ola-1 Obg-like ATPase 1 in Caenorhabditis elegans

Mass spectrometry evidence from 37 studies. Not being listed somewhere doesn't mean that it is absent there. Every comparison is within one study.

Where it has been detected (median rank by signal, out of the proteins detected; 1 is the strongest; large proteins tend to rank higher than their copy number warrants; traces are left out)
- embryo: rank 79 of 1900 (1 study)
- whole animal: rank 160 of 4300 (5 studies, 130 to 200)
- whole organism: rank 210 of 3800 (7 studies, 160 to 280)
- larva: rank 190 of 3300 (1 study)
- young adult: rank 190 of 3000 (4 studies, 150 to 240)
- whole body: rank 250 of 4700 (11 studies, middle half 210 to 330)
- L4 larva: rank 230 of 3800 (2 studies, 210 to 260)
- whole body (Caenorhabditis elegans with Salmonella enterica): rank 77 of 320 (1 study)
- dauer larva: rank 260 of 3100 (1 study)
- gonad: rank 250 of 2500 (1 study)
- adult worm: rank 240 of 2100 (1 study)
- germline: rank 210 of 720 (1 study)
- intestine: rank 380 of 2100 (1 study)
- gravid adult: rank 550 of 3400 (1 study)
- whole worm: rank 530 of 1400 (1 study)

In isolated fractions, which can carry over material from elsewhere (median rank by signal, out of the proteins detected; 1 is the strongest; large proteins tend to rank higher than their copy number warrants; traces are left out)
- whole animal, insoluble fraction: rank 110 of 3900 (1 study)
- L4 larva, mitochondria: rank 290 of 5900 (1 study)
- whole-animal lysate, insoluble fraction: rank 200 of 2700 (1 study)
- whole-animal lysate, soluble fraction: rank 270 of 4000 (1 study)
- whole animal, polysomes: rank 260 of 2900 (1 study)

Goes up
- L3 larvae (exiting dauer) vs dauer larvae [whole daf-2(e1370) mutant Caenorhabditis elegans larvae]: 1.7x (n=3)
- added Hsp16.2 vs no added chaperone [insoluble fraction of lysate from non-synchronized hsp-17 deletion Caenorhabditis elegans heated at 37 °C]: 2.1x (n=4)

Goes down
- day 5 vs day 1 of adulthood, wild type [whole adult C. elegans worms]: 1.5x (n=4)
- day 15 vs day 1 of adulthood, wild type [whole adult C. elegans worms]: 2x (n=4)

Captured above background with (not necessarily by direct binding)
- UNC-45-miniTurbo proximity labelling vs UNC-45-FLAG negative control [streptavidin pull-downs from young adult Caenorhabditis elegans with transgenes expressed in body wall muscle]: 2.3x (n=5)